== Proteome of human subacromial bursa compared with supraspinatus tendon in rotator cuff disease [1-264 of 529] ==

Surgeons repairing a torn rotator cuff usually remove the subacromial bursa, the fluid-filled sac of synovial-like tissue between the acromion and the supraspinatus tendon. Both bursa and supraspinatus tendon were collected from patients with rotator cuff disease during surgery and profiled with isobaric-tag proteomics. The aim was to see how the two neighbouring tissues differ and whether the bursa is biologically active.

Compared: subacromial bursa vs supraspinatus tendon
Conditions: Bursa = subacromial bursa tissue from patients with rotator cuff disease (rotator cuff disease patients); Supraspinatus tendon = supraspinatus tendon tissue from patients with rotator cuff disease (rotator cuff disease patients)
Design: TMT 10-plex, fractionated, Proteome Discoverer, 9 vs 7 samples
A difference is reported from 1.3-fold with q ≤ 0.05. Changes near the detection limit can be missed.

Of 2692 proteins compared, 236 were higher and 293 lower in “Bursa” than in “Supraspinatus tendon”.

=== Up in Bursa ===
PLIN4 (Perilipin-4): 4.9×, 7/9 agree, q=0.03; TPSB2 (Tryptase beta-2): 4.8×, 8/9 agree, q=0.04; CAVIN2 (Caveolae-associated protein 2): 4.5×, 9/9 agree, q=0.007; PLIN1 (Perilipin-1): 4.5×, 7/9 agree, q=0.04; HBB (Hemoglobin subunit beta): 4.4×, 9/9 agree, q=0.01; AOC3 (Amine oxidase [copper-containing] 3): 4.2×, 8/9 agree, q=0.02; ALDH2 (Aldehyde dehydrogenase, mitochondrial): 3.9×, 9/9 agree, q=0.006; MYH11 (Myosin-11): 3.9×, 8/9 agree, q=0.005; HBD (Hemoglobin subunit delta): 3.9×, 9/9 agree, q=0.01; MCAM (Cell surface glycoprotein MUC18): 3.8×, 8/9 agree, q=0.006; LIPE (Hormone-sensitive lipase): 3.8×, 7/9 agree, q=0.03; PRKAR2B (cAMP-dependent protein kinase type II-beta regulatory subunit): 3.7×, 9/9 agree, q=0.02; TINAGL1 (Tubulointerstitial nephritis antigen-like): 3.6×, 8/9 agree, q=0.03; IL33 (Interleukin-33): 3.6×, 8/9 agree, q=0.02; ANK1 (Ankyrin-1): 3.5×, 9/9 agree, q=0.003; PRXL2A (Peroxiredoxin-like 2A): 3.4×, 8/9 agree, q=0.03; ABCA8 (ABC-type organic anion transporter ABCA8): 3.4×, 8/9 agree, q=0.02; MAOA (Amine oxidase [flavin-containing] A): 3.3×, 9/9 agree, q=0.02; ITGA7 (Integrin alpha-7): 3.2×, 9/9 agree, q=0.01; HBA1 (Hemoglobin subunit alpha): 3.2×, 9/9 agree, q=0.02; NOSTRIN (Nostrin): 3.2×, 9/9 agree, q=0.008; SAMHD1 (Deoxynucleoside triphosphate triphosphohydrolase SAMHD1): 3.1×, 9/9 agree, q=0.0009; CAT (Catalase): 3.1×, 9/9 agree, q=0.006; H1-0 (Histone H1.0): 3×, 8/9 agree, q=0.02; NDUFS1 (NADH-ubiquinone oxidoreductase 75 kDa subunit, mitochondrial): 3×, 9/9 agree, q=0.0009; LDHD (Probable D-lactate dehydrogenase, mitochondrial): 2.8×, 9/9 agree, q=0.03; SNCG (Gamma-synuclein): 2.8×, 9/9 agree, q=0.04; CA1 (Carbonic anhydrase 1): 2.7×, 9/9 agree, q=0.02; SUCLG1 (Succinate--CoA ligase [ADP/GDP-forming] subunit alpha, mitochondrial): 2.7×, 9/9 agree, q=0.006; HSDL2 (Hydroxysteroid dehydrogenase-like protein 2): 2.7×, 9/9 agree, q=0.01.
MFAP5 (Microfibrillar-associated protein 5): 2.7×, 9/9 agree, q=0.01; ALDH9A1 (4-trimethylaminobutyraldehyde dehydrogenase): 2.7×, 9/9 agree, q=0.006; SELP (P-selectin): 2.7×, 9/9 agree, q=0.03; DMTN (Dematin): 2.6×, 8/9 agree, q=0.03; NID1 (Nidogen-1): 2.6×, 9/9 agree, q=0.02; LYVE1 (Lymphatic vessel endothelial hyaluronic acid receptor 1): 2.6×, 9/9 agree, q=0.02; KRT18 (Keratin, type I cytoskeletal 18): 2.6×, 9/9 agree, q=0.02; ETFB (Electron transfer flavoprotein subunit beta): 2.5×, 9/9 agree, q=0.01; BCAM (Basal cell adhesion molecule): 2.5×, 9/9 agree, q=0.006; NDUFAB1 (Acyl carrier protein, mitochondrial): 2.5×, 8/9 agree, q=0.04; ECHS1 (Enoyl-CoA hydratase, mitochondrial): 2.5×, 9/9 agree, q=0.03; MAOB (Amine oxidase [flavin-containing] B): 2.5×, 8/9 agree, q=0.01; PSMB9 (Proteasome subunit beta type-9): 2.5×, 9/9 agree, q=0.003; COX6C (Cytochrome c oxidase subunit 6C): 2.5×, 9/9 agree, q=0.004; TNS1 (Tensin-1): 2.5×, 9/9 agree, q=0.005; H3C1 (Histone H3.1): 2.5×, 8/9 agree, q=0.05; FBN1 (Fibrillin-1): 2.5×, 8/9 agree, q=0.03; MGLL (Monoglyceride lipase): 2.5×, 8/9 agree, q=0.03; SPTA1 (Spectrin alpha chain, erythrocytic 1): 2.5×, 9/9 agree, q=0.01; ACADM (Acyl-Coenzyme A dehydrogenase, C-4 to C-12 straight chain, isoform CRA_a): 2.4×, 9/9 agree, q=0.03; ACAA2 (3-ketoacyl-CoA thiolase, mitochondrial): 2.4×, 8/9 agree, q=0.02; DLD (Dihydrolipoyl dehydrogenase, mitochondrial): 2.4×, 9/9 agree, q=0.02; PPL (Periplakin): 2.4×, 8/9 agree, q=0.02; SPTB (Spectrin beta chain, erythrocytic): 2.4×, 9/9 agree, q=0.03; MRC1 (Macrophage mannose receptor 1): 2.4×, 9/9 agree, q=0.02; PDHB (Pyruvate dehydrogenase E1 component subunit beta, mitochondrial): 2.4×, 9/9 agree, q=0.01; VIT (Vitrin): 2.4×, 9/9 agree, q=0.03; FOLR2 (Folate receptor beta): 2.4×, 9/9 agree, q=0.03; NDUFS2 (NADH dehydrogenase [ubiquinone] iron-sulfur protein 2, mitochondrial): 2.4×, 9/9 agree, q=0.002; PNPT1 (Polyribonucleotide nucleotidyltransferase 1, mitochondrial): 2.4×, 9/9 agree, q=0.0005.
ACADS (Short-chain specific acyl-CoA dehydrogenase, mitochondrial): 2.3×, 8/9 agree, q=0.04; NDUFV2 (NADH dehydrogenase [ubiquinone] flavoprotein 2, mitochondrial): 2.3×, 9/9 agree, q=0.03; NDUFA4 (Cytochrome c oxidase subunit NDUFA4): 2.3×, 9/9 agree, q=0.02; VWF (von Willebrand factor): 2.3×, 9/9 agree, q=0.005; COX7A2 (Cytochrome c oxidase subunit 7A2, mitochondrial): 2.3×, 9/9 agree, q=0.0009; RPL13 (Large ribosomal subunit protein eL13): 2.3×, 9/9 agree, q=0.05; ACO2 (Aconitate hydratase, mitochondrial): 2.3×, 9/9 agree, q=0.005; SYNPO2 (Synaptopodin-2): 2.3×, 9/9 agree, q=0.04; HADHA (Trifunctional enzyme subunit alpha, mitochondrial): 2.3×, 9/9 agree, q=0.006; NDUFA7 (NADH dehydrogenase [ubiquinone] 1 alpha subcomplex subunit 7): 2.3×, 9/9 agree, q=0.02; PECAM1 (Platelet endothelial cell adhesion molecule): 2.3×, 9/9 agree, q=0.01; MMRN2 (Multimerin-2): 2.3×, 9/9 agree, q=0.02; NDUFA8 (NADH dehydrogenase [ubiquinone] 1 alpha subcomplex subunit 8): 2.3×, 9/9 agree, q=0.03; NDUFV1 (NADH dehydrogenase [ubiquinone] flavoprotein 1, mitochondrial): 2.3×, 9/9 agree, q=0.003; ALDH1A1 (Aldehyde dehydrogenase 1A1): 2.3×, 9/9 agree, q=0.007; CD248 (Endosialin): 2.3×, 9/9 agree, q=0.009; PRDX3 (Thioredoxin-dependent peroxide reductase, mitochondrial): 2.2×, 9/9 agree, q=0.007; LAMA5 (Laminin subunit alpha-5): 2.2×, 9/9 agree, q=0.007; EPHX1 (Epoxide hydrolase 1): 2.2×, 8/9 agree, q=0.02; ITGA6 (Integrin alpha-6): 2.2×, 9/9 agree, q=0.002; SULT1A3 (Sulfotransferase 1A3): 2.2×, 9/9 agree, q=0.003; ETFA (Electron transfer flavoprotein subunit alpha, mitochondrial): 2.2×, 9/9 agree, q=0.01; ECI1 (Enoyl-CoA delta isomerase 1, mitochondrial): 2.2×, 8/9 agree, q=0.03; UQCRC2 (Cytochrome b-c1 complex subunit 2, mitochondrial): 2.2×, 9/9 agree, q=0.005; SUCLG2 (Succinate--CoA ligase [GDP-forming] subunit beta, mitochondrial): 2.2×, 9/9 agree, q=0.004; SEPTIN4 (Septin-4): 2.2×, 9/9 agree, q=0.02; MYLK (Myosin light chain kinase, smooth muscle): 2.2×, 9/9 agree, q=0.02; PSMB10 (Proteasome subunit beta type-10): 2.2×, 9/9 agree, q=0.01; GLUL (Glutamine synthetase): 2.1×, 9/9 agree, q=0.04; ENTPD1 (Ectonucleoside triphosphate diphosphohydrolase 1): 2.1×, 9/9 agree, q=0.01.
TUFM (Elongation factor Tu, mitochondrial): 2.1×, 9/9 agree, q=0.002; COX5B (Cytochrome c oxidase subunit 5B, mitochondrial): 2.1×, 8/9 agree, q=0.04; MDH2 (Malate dehydrogenase, mitochondrial): 2.1×, 9/9 agree, q=0.007; ATP5F1C (ATP synthase F(1) complex subunit gamma, mitochondrial): 2.1×, 8/9 agree, q=0.01; SDHA (Succinate dehydrogenase [ubiquinone] flavoprotein subunit, mitochondrial): 2.1×, 9/9 agree, q=0.002; CS (Citrate synthase, mitochondrial): 2.1×, 8/9 agree, q=0.02; AGRN (Agrin): 2.1×, 9/9 agree, q=0.01; CORO1A (Coronin-1A): 2.1×, 9/9 agree, q=0.03; PDHA1 (Pyruvate dehydrogenase E1 component subunit alpha, somatic form, mitochondrial): 2.1×, 9/9 agree, q=0.01; ACAT1 (Acetyl-CoA acetyltransferase, mitochondrial): 2×, 8/9 agree, q=0.02; NDUFB11 (NADH dehydrogenase [ubiquinone] 1 beta subcomplex subunit 11, mitochondrial): 2×, 9/9 agree, q=0.005; UQCRC1 (Cytochrome b-c1 complex subunit 1, mitochondrial): 2×, 9/9 agree, q=0.004; ME1 (NADP-dependent malic enzyme): 2×, 9/9 agree, q=0.02; CYB5A (Cytochrome b5): 2×, 8/9 agree, q=0.04; SPTAN1 (Spectrin alpha chain, non-erythrocytic 1): 2×, 9/9 agree, q=0.02; FAH (Fumarylacetoacetase): 2×, 8/9 agree, q=0.03; SCARA5 (Scavenger receptor class A member 5): 2×, 9/9 agree, q=0.04; IVD (Isovaleryl-CoA dehydrogenase, mitochondrial): 2×, 9/9 agree, q=0.004; HADHB (Trifunctional enzyme subunit beta, mitochondrial): 2×, 9/9 agree, q=0.01; PXN (Paxillin): 2×, 9/9 agree, q=0.03; ITGB4 (Integrin beta-4): 2×, 9/9 agree, q=0.02; ATP5PO (ATP synthase peripheral stalk subunit OSCP, mitochondrial): 2×, 8/9 agree, q=0.01; SLC4A1 (Band 3 anion transport protein): 2×, 7/9 agree, q=0.04; PCCB (Propionyl-CoA carboxylase beta chain, mitochondrial): 1.9×, 9/9 agree, q=0.02; RPL32 (60S ribosomal protein L32): 1.9×, 9/9 agree, q=0.04; HADH (Hydroxyacyl-coenzyme A dehydrogenase, mitochondrial): 1.9×, 9/9 agree, q=0.04; PPP1R12B (Protein phosphatase 1 regulatory subunit 12B): 1.9×, 9/9 agree, q=0.05; VSIG4 (V-set and immunoglobulin domain-containing protein 4): 1.9×, 8/9 agree, q=0.04; NDUFC2 (NADH dehydrogenase [ubiquinone] 1 subunit C2): 1.9×, 9/9 agree, q=0.02; NDUFS8 (NADH dehydrogenase [ubiquinone] iron-sulfur protein 8, mitochondrial): 1.9×, 9/9 agree, q=0.03.
SPTBN1 (Spectrin beta chain, non-erythrocytic 1): 1.9×, 8/9 agree, q=0.02; EMILIN2 (EMILIN-2): 1.9×, 9/9 agree, q=0.02; SNRPD1 (Small nuclear ribonucleoprotein Sm D1): 1.9×, 8/9 agree, q=0.04; H2BC13 (Histone H2B type 1-L): 1.9×, 8/9 agree, q=0.05; ECE1 (Endothelin-converting enzyme 1): 1.9×, 9/9 agree, q=0.02; RPL14 (Large ribosomal subunit protein eL14): 1.9×, 9/9 agree, q=0.03; SDHB (Succinate dehydrogenase [ubiquinone] iron-sulfur subunit, mitochondrial): 1.9×, 9/9 agree, q=0.003; ETHE1 (Persulfide dioxygenase ETHE1, mitochondrial): 1.9×, 9/9 agree, q=0.0009; ALDH6A1 (Methylmalonate-semialdehyde/malonate-semialdehyde dehydrogenase [acylating], mitochondrial): 1.9×, 9/9 agree, q=0.03; SUCLA2 (Succinate--CoA ligase [ADP-forming] subunit beta, mitochondrial): 1.9×, 9/9 agree, q=0.005; LAMC1 (Laminin subunit gamma-1): 1.9×, 8/9 agree, q=0.04; AK3 (GTP:AMP phosphotransferase AK3, mitochondrial): 1.9×, 8/9 agree, q=0.03.

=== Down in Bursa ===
ACAN (Aggrecan core protein): 9.6×, 9/9 agree, q=0.0002; POSTN (Periostin): 8.2×, 9/9 agree, q=0.004; HTRA1 (Serine protease HTRA1): 7.1×, 8/9 agree, q=0.01; FMOD (Fibromodulin): 6.6×, 9/9 agree, q=0.0004; CLEC3B (Tetranectin): 6.4×, 9/9 agree, q=0.0005; COL12A1 (Collagen alpha-1(XII) chain): 6.3×, 9/9 agree, q=0.001; MDK (Midkine): 6×, 8/9 agree, q=0.02; TNC (Tenascin): 5.8×, 9/9 agree, q=0.002; CILP2 (Cartilage intermediate layer protein 2): 5.7×, 9/9 agree, q=0.0004; SERPINF1 (Pigment epithelium-derived factor): 5.5×, 9/9 agree, q=0.0008; MMP2 (72 kDa type IV collagenase): 5.3×, 9/9 agree, q=0.002; COMP (Cartilage oligomeric matrix protein): 5.3×, 9/9 agree, q=0.004; CHAD (Chondroadherin): 5.1×, 9/9 agree, q=0.003; MFGE8 (Lactadherin): 4.8×, 9/9 agree, q=0.003; CLEC11A (C-type lectin domain family 11 member A): 4.8×, 8/9 agree, q=0.03; CCN1 (CCN family member 1): 4.8×, 8/9 agree, q=0.04; PCOLCE (Procollagen C-endopeptidase enhancer 1): 4.7×, 9/9 agree, q=0.0005; COL8A1 (Collagen alpha-1(VIII) chain): 4.6×, 9/9 agree, q=0.0006.
HAPLN3 (Hyaluronan and proteoglycan link protein 3): 4.4×, 9/9 agree, q=0.003; APOA4 (Apolipoprotein A-IV): 4.3×, 9/9 agree, q=0.003; LOX (Protein-lysine 6-oxidase): 4.3×, 9/9 agree, q=0.0002; HAPLN1 (Hyaluronan and proteoglycan link protein 1): 4.3×, 9/9 agree, q=0.003; C1QC (Complement C1q subcomponent subunit C): 4.2×, 8/9 agree, q=0.03; RNASE1 (Ribonuclease pancreatic): 4.2×, 9/9 agree, q=0.0001; CHI3L1 (Chitinase-3-like protein 1): 4.2×, 9/9 agree, q=0.003; ADAMTS2 (A disintegrin and metalloproteinase with thrombospondin motifs 2): 4.1×, 9/9 agree, q=0.02; SMOC1 (SPARC-related modular calcium-binding protein 1): 4.1×, 9/9 agree, q=0.0002; APOE (Apolipoprotein E): 4×, 8/9 agree, q=0.02; C1QB (Complement C1q subcomponent subunit B): 4×, 8/9 agree, q=0.01; SLPI (Antileukoproteinase): 4×, 7/9 agree, q=0.02; TTR (Transthyretin): 4×, 8/9 agree, q=0.04; NTN1 (Netrin-1): 3.9×, 9/9 agree, q=0.01; C1QA (Complement C1q subcomponent subunit A): 3.9×, 8/9 agree, q=0.02; SPON2 (Spondin-2): 3.9×, 9/9 agree, q=0.0009; EFEMP1 (EGF-containing fibulin-like extracellular matrix protein 1): 3.9×, 8/9 agree, q=0.04; TIMP2 (Metalloproteinase inhibitor 2): 3.9×, 9/9 agree, q=0.0002.
HRG (Histidine-rich glycoprotein): 3.8×, 9/9 agree, q=0.0009; THBS3 (Thrombospondin-3): 3.8×, 9/9 agree, q=0.003; AEBP1 (Adipocyte enhancer-binding protein 1): 3.8×, 9/9 agree, q=0.004; FGG (Fibrinogen gamma chain): 3.8×, 9/9 agree, q=0.02; FGA (Fibrinogen alpha chain): 3.8×, 9/9 agree, q=0.006; MATN2 (Matrilin-2): 3.8×, 9/9 agree, q=0.004; CCN3 (CCN family member 3): 3.7×, 9/9 agree, q=0.002; MAMDC2 (MAM domain-containing protein 2): 3.7×, 9/9 agree, q=0.005; VTN (Vitronectin): 3.7×, 9/9 agree, q=0.005; CILP (Cartilage intermediate layer protein 1): 3.7×, 9/9 agree, q=0.004; RNASE4 (Ribonuclease 4): 3.6×, 9/9 agree, q=0.0003; B4E1Z4 (cDNA FLJ55673, highly similar to Complement factor B (EC 3.4.21.47)): 3.6×, 9/9 agree, q=0.002; CFHR1 (Complement factor H-related protein 1): 3.6×, 8/9 agree, q=0.02; IGKV4-1 (Immunoglobulin kappa variable 4-1): 3.6×, 8/9 agree, q=0.02; IGHV3-9 (Immunoglobulin heavy variable 3-9): 3.5×, 9/9 agree, q=0.008; OMD (Osteomodulin): 3.4×, 9/9 agree, q=0.004; SMOC2 (SPARC-related modular calcium-binding protein 2): 3.4×, 9/9 agree, q=0.0009; C8A (Complement component C8 alpha chain): 3.4×, 9/9 agree, q=0.002.
LBP (Lipopolysaccharide-binding protein): 3.4×, 9/9 agree, q=0.0009; ECM1 (Extracellular matrix protein 1): 3.3×, 9/9 agree, q=0.0002; ORM2 (Alpha-1-acid glycoprotein 2): 3.3×, 8/9 agree, q=0.02; CTHRC1 (Collagen triple helix repeat-containing protein 1): 3.3×, 9/9 agree, q=0.006; C9 (Complement component C9): 3.3×, 9/9 agree, q=0.004; SPARC (SPARC): 3.3×, 9/9 agree, q=0.001; PTN (Pleiotrophin): 3.2×, 9/9 agree, q=0.007; QSOX1 (Sulfhydryl oxidase 1): 3.2×, 9/9 agree, q=0.004; SERPINA4 (Kallistatin): 3.2×, 9/9 agree, q=0.0009; MST1 (Hepatocyte growth factor-like protein): 3.2×, 9/9 agree, q=0.0008; COL11A1 (Collagen alpha-1(XI) chain): 3.2×, 9/9 agree, q=0.0005; ANG (Angiogenin): 3.2×, 9/9 agree, q=0.0008; F11 (Coagulation factor XI): 3.1×, 9/9 agree, q=0.005; IGHV3OR16-12 (Immunoglobulin heavy variable 3/OR16-12 (non-functional)): 3.1×, 8/9 agree, q=0.004; AZGP1 (Zinc-alpha-2-glycoprotein): 3.1×, 8/9 agree, q=0.02; PGLYRP2 (N-acetylmuramoyl-L-alanine amidase): 3.1×, 9/9 agree, q=0.0009; MMP3 (Stromelysin-1): 3.1×, 9/9 agree, q=0.02; CRISPLD2 (Cysteine-rich secretory protein LCCL domain-containing 2): 3×, 9/9 agree, q=0.02.
H2BC26 (Histone H2B type 3-B): 3×, 8/9 agree, q=0.04; APOC1 (Apolipoprotein C-I): 3×, 9/9 agree, q=0.01; EMILIN3 (EMILIN-3): 3×, 9/9 agree, q=0.006; THBS2 (Thrombospondin-2): 3×, 9/9 agree, q=0.003; C2 (Complement C2): 2.9×, 9/9 agree, q=0.008; ENPP1 (Ectonucleotide pyrophosphatase/phosphodiesterase family member 1): 2.9×, 9/9 agree, q=0.005; PDGFRL (Platelet-derived growth factor receptor-like protein): 2.9×, 9/9 agree, q=0.009; RARRES2 (Retinoic acid receptor responder protein 2): 2.9×, 9/9 agree, q=0.002; IGLV7-43 (Immunoglobulin lambda variable 7-43): 2.9×, 8/9 agree, q=0.006; COL1A1 (Collagen alpha-1(I) chain): 2.9×, 9/9 agree, q=0.007; F2 (Prothrombin): 2.9×, 8/9 agree, q=0.003; FGB (Fibrinogen beta chain): 2.9×, 9/9 agree, q=0.04; MGP (Matrix Gla protein): 2.9×, 9/9 agree, q=0.0009; PCOLCE2 (Procollagen C-endopeptidase enhancer 2): 2.9×, 9/9 agree, q=0.03; C5 (Complement C5): 2.9×, 9/9 agree, q=0.008; CFP (Properdin): 2.9×, 9/9 agree, q=0.004; AMBP (Protein AMBP): 2.8×, 9/9 agree, q=0.003; MXRA5 (Matrix-remodeling-associated protein 5): 2.8×, 9/9 agree, q=0.007.
SERPINA5 (Plasma serine protease inhibitor): 2.8×, 9/9 agree, q=0.002; GC (Vitamin D-binding protein): 2.8×, 8/9 agree, q=0.02; ITIH2 (Inter-alpha-trypsin inhibitor heavy chain H2): 2.8×, 9/9 agree, q=0.003; LRRC15 (Leucine-rich repeat-containing protein 15): 2.8×, 9/9 agree, q=0.005; EDIL3 (EGF-like repeat and discoidin I-like domain-containing protein 3): 2.7×, 9/9 agree, q=0.0009; PLOD2 (Procollagen-lysine,2-oxoglutarate 5-dioxygenase 2): 2.7×, 9/9 agree, q=0.04; CFH (Complement factor H): 2.7×, 9/9 agree, q=0.003; FBLN7 (Fibulin-7): 2.7×, 9/9 agree, q=0.001; COL1A2 (Collagen alpha-2(I) chain): 2.7×, 9/9 agree, q=0.007; SERPING1 (Plasma protease C1 inhibitor): 2.7×, 9/9 agree, q=0.003; CFHR5 (Complement factor H-related protein 5): 2.7×, 9/9 agree, q=0.02; LTBP1 (Latent-transforming growth factor beta-binding protein 1): 2.7×, 9/9 agree, q=0.02; KNG1 (Kininogen-1): 2.7×, 8/9 agree, q=0.02; COL2A1 (Collagen alpha-1(II) chain): 2.7×, 8/9 agree, q=0.02; SERPINC1 (Antithrombin-III): 2.7×, 8/9 agree, q=0.005; GJA1 (Gap junction alpha-1 protein): 2.7×, 9/9 agree, q=0.03; C1QTNF3 (Complement C1q tumor necrosis factor-related protein 3): 2.7×, 9/9 agree, q=0.01; BGN (Biglycan): 2.7×, 9/9 agree, q=0.005.
C8G (Complement component C8 gamma chain): 2.6×, 9/9 agree, q=0.0009; PLTP (Phospholipid transfer protein): 2.6×, 9/9 agree, q=0.007; MT1E (Metallothionein-1E): 2.6×, 8/9 agree, q=0.02; THBS4 (Thrombospondin-4): 2.6×, 8/9 agree, q=0.03; ECM2 (Extracellular matrix protein 2): 2.6×, 9/9 agree, q=0.0006; F12 (Coagulation factor XII): 2.6×, 9/9 agree, q=0.007; COL5A1 (Collagen alpha-1(V) chain): 2.6×, 9/9 agree, q=0.001; ABI3BP (Target of Nesh-SH3): 2.6×, 9/9 agree, q=0.004; SSC5D (Soluble scavenger receptor cysteine-rich domain-containing protein SSC5D): 2.6×, 9/9 agree, q=0.001; C6 (Complement component C6): 2.6×, 9/9 agree, q=0.002; PRELP (Prolargin): 2.6×, 9/9 agree, q=0.01; CLU (Clusterin): 2.6×, 9/9 agree, q=0.003; THBS1 (Thrombospondin-1): 2.6×, 9/9 agree, q=0.02; CPB2 (Carboxypeptidase B2): 2.6×, 8/9 agree, q=0.02; FBLN1 (Fibulin-1): 2.6×, 9/9 agree, q=0.002; ITGBL1 (Integrin beta-like protein 1): 2.6×, 9/9 agree, q=0.0002; C8B (Complement component C8 beta chain): 2.5×, 9/9 agree, q=0.005; SERPINA3 (Alpha-1-antichymotrypsin): 2.5×, 9/9 agree, q=0.007.
APOH (Beta-2-glycoprotein 1): 2.5×, 8/9 agree, q=0.02; SERPINA6 (Corticosteroid-binding globulin): 2.5×, 9/9 agree, q=0.005; PLG (Plasminogen): 2.5×, 8/9 agree, q=0.004; LOXL3 (Lysyl oxidase homolog 3): 2.5×, 9/9 agree, q=0.003; SERPIND1 (Heparin cofactor 2): 2.5×, 9/9 agree, q=0.004; CFHR2 (Complement factor H-related protein 2): 2.5×, 9/9 agree, q=0.01.

The bursa side is marked by adipocyte proteins (PLIN1, PLIN4, hormone-sensitive lipase), mast-cell tryptase and markers of vascular smooth muscle and endothelium (MYH11, MCAM, ESAM, AOC3). This fits a well-vascularized, fat-containing tissue, and its hemoglobins and red-cell proteins reflect blood held in that tissue. The tendon side carries cartilage-like matrix components (aggrecan, COMP, fibromodulin, chondroadherin, CILP2, tenascin-C) together with periostin and collagen XII, typical of the fibrocartilaginous matrix of a loaded, degenerating tendon.